**Proteins captured by the NET RNA probe from differentiated mouse CAD cell lysate, compared with a luciferase (FLUC) control RNA**

In vitro transcribed RNA probes were labelled at their 3′ end with desthiobiotin, bound to streptavidin beads and incubated with lysate from mouse CAD cells, a catecholaminergic neuronal line made more neuron-like by serum withdrawal. Proteins retained by a probe designated NET were compared with those retained by a control probe designated FLUC, most likely firefly luciferase RNA. The study used such pull-downs to look for RNA-binding proteins that might recognise 3′UTR sequences that drive mRNA transport into neurites.

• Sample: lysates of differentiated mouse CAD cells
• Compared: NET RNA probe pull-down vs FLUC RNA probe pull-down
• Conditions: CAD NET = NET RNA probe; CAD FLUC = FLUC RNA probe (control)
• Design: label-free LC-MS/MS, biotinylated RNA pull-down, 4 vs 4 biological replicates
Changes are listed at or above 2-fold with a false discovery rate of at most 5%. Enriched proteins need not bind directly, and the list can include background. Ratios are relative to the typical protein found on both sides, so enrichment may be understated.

Of 1976 proteins compared, 63 were enriched.

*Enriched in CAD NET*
• Hnrnph2, Heterogeneous nuclear ribonucleoprotein H2: 14x, 4/4 agree, q=0.0004
• Hnrnph1, Heterogeneous nuclear ribonucleoprotein H: 10x, 4/4 agree, q=0.0002
• Snrnp70, U1 small nuclear ribonucleoprotein 70 kDa: 9.4x, 4/4 agree, q=0.0001
• Pycr2, Pyrroline-5-carboxylate reductase 2: 9x, 4/4 agree, q=0.001
• Hnrnpf, Heterogeneous nuclear ribonucleoprotein F: 7.9x, 4/4 agree, q=0.01
• Cpsf6, Cleavage and polyadenylation specificity factor subunit 6: 7.4x, 4/4 agree, q=0.0001
• Snrpg, Small nuclear ribonucleoprotein G: 6.8x, 4/4 agree, q=0.005
• Nudt21, Cleavage and polyadenylation specificity factor subunit 5: 6.6x, 4/4 agree, q=2e-05
• Hnrnpa2b1, Heterogeneous nuclear ribonucleoproteins A2/B1: 5.9x, 4/4 agree, q=2e-05
• Grsf1, G-rich sequence factor 1: 5.2x, 4/4 agree, q=0.0002
• Msi2, RNA-binding protein Musashi homolog 2: 5.2x, 4/4 agree, q=0.001
• Msi1, RNA-binding protein Musashi homolog 1: 4.9x, 4/4 agree, q=0.0004
• Celf4, CUGBP Elav-like family member 4: 4.9x, 4/4 agree, q=0.003
• Hnrnpa1, Heterogeneous nuclear ribonucleoprotein A1: 4.5x, 4/4 agree, q=0.0005
• Cpsf7, Cleavage and polyadenylation specificity factor subunit 7: 4.3x, 4/4 agree, q=0.0002
• Hnrnpa3, Heterogeneous nuclear ribonucleoprotein A3: 4.2x, 4/4 agree, q=0.0002
• Snrpf, Small nuclear ribonucleoprotein F: 4.2x, 4/4 agree, q=0.01
• Myef2, Myelin expression factor 2: 4.2x, 4/4 agree, q=0.005
• Nudt16l1, Tudor-interacting repair regulator protein: 4.2x, 4/4 agree, q=0.03
• Wwp2, NEDD4-like E3 ubiquitin-protein ligase WWP2: 4.1x, 4/4 agree, q=0.005
• Timm8a1/Timm8a2, Mitochondrial import inner membrane translocase subunit Tim8 A: 4x, 3/3 agree, q=0.05
• Tars2, Threonine--tRNA ligase, mitochondrial: 4x, 4/4 agree, q=0.0007
• Rack1, Small ribosomal subunit protein RACK1: 3.9x, 4/4 agree, q=0.02
• Rps28, Small ribosomal subunit protein eS28: 3.6x, 4/4 agree, q=0.004
• Hnrnpa0, Heterogeneous nuclear ribonucleoprotein A0: 3.5x, 4/4 agree, q=0.0006
• Rpsa, Small ribosomal subunit protein uS2: 3.4x, 4/4 agree, q=0.02
• Dnajc10, DnaJ homolog subfamily C member 10: 3.4x, 4/4 agree, q=0.001
• Snrpa, U1 small nuclear ribonucleoprotein A: 3.3x, 4/4 agree, q=0.003
• Rps16, Small ribosomal subunit protein uS9: 3.3x, 4/4 agree, q=0.003
• Snrpb/Snrpn, Small nuclear ribonucleoprotein-associated protein B: 3.2x, 4/4 agree, q=0.0007
• Snrpd2, Small nuclear ribonucleoprotein Sm D2: 3.1x, 4/4 agree, q=0.002
• Rps18, Small ribosomal subunit protein uS13: 3.1x, 4/4 agree, q=0.01
• Celf1, CUGBP Elav-like family member 1: 3.1x, 4/4 agree, q=0.007
• Rps19, Small ribosomal subunit protein eS19: 3x, 4/4 agree, q=0.004
• Hnrnpm, Heterogeneous nuclear ribonucleoprotein M: 2.9x, 4/4 agree, q=0.004
• Snrpc, U1 small nuclear ribonucleoprotein C: 2.9x, 3/3 agree, q=0.03
• Zcrb1, Zinc finger CCHC-type and RNA-binding motif-containing protein 1: 2.9x, 4/4 agree, q=0.01
• Rps10, Small ribosomal subunit protein eS10: 2.8x, 4/4 agree, q=0.02
• Ptcd3, Small ribosomal subunit protein mS39: 2.8x, 4/4 agree, q=0.01
• Decr1, 2,4-dienoyl-CoA reductase [(3E)-enoyl-CoA-producing], mitochondrial: 2.8x, 4/4 agree, q=0.04
• Snrpd3, Small nuclear ribonucleoprotein Sm D3: 2.8x, 4/4 agree, q=0.005
• Hnrnpdl, Heterogeneous nuclear ribonucleoprotein D-like: 2.7x, 4/4 agree, q=0.004
• Pabpc1, Polyadenylate-binding protein 1: 2.7x, 4/4 agree, q=0.03
• Rps25, Small ribosomal subunit protein eS25: 2.6x, 4/4 agree, q=0.009
• Timm13, Mitochondrial import inner membrane translocase subunit Tim13: 2.5x, 4/4 agree, q=0.01
• Ewsr1, RNA-binding protein EWS: 2.4x, 4/4 agree, q=0.004
• Nelfcd, Negative elongation factor D: 2.4x, 3/3 agree, q=0.05
• Fus, RNA-binding protein FUS: 2.3x, 4/4 agree, q=0.004
• Rbfox2, RNA binding protein fox-1 homolog 2: 2.3x, 4/4 agree, q=0.05
• Rpl10a, Large ribosomal subunit protein uL1: 2.3x, 4/4 agree, q=0.03
• FAM120A, Constitutive coactivator of PPAR-gamma-like protein 1: 2.3x, 4/4 agree, q=0.006
• Rpl5, Large ribosomal subunit protein uL18: 2.3x, 4/4 agree, q=0.02
• Rpl34, Large ribosomal subunit protein eL34: 2.2x, 4/4 agree, q=0.04
• Khsrp, Far upstream element-binding protein 2: 2.1x, 4/4 agree, q=0.01
• Dazap1, DAZ-associated protein 1: 2.1x, 4/4 agree, q=0.02
• Trmt10c, tRNA methyltransferase 10 homolog C: 2.1x, 4/4 agree, q=0.04
• Mrps7, Small ribosomal subunit protein uS7m: 2.1x, 4/4 agree, q=0.05
• Fubp1, Far upstream element-binding protein 1: 2.1x, 4/4 agree, q=0.01
• Mrps27, Small ribosomal subunit protein mS27: 2x, 4/4 agree, q=0.04

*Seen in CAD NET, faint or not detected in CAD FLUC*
• Snrpe, Small nuclear ribonucleoprotein E: 4/4 replicates
• Unk, RING finger protein unkempt homolog: 4/4 replicates
• Zranb2, Zinc finger Ran-binding domain-containing protein 2: 4/4 replicates
• Celf3, CUGBP Elav-like family member 3: 4/4 replicates

Among the strongest gains are those for hnRNP H2, H1 and F, which prefer G-rich tracts, and for the CFIm subunits Cpsf6 and Nudt21, which with Cpsf7 recognise UGUA motifs near polyadenylation sites. Musashi 1 and 2, neuronal CELF proteins and U1 snRNP components are also enriched. Many of these are broadly acting RNA-binding proteins, so enrichment over the control RNA does not by itself show sequence-specific or direct binding.